MGAL_10B063688 Glycine--tRNA ligase in Mytilus galloprovincialis [A0A8B6D126]

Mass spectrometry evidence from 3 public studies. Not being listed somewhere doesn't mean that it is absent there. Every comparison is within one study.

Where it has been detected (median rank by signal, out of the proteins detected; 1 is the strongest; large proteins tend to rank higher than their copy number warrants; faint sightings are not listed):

oocytes  #260 of 2700 (1 study)
gill  #310 of 3600 (1 study)
hemocytes  #700 of 1100 (1 study)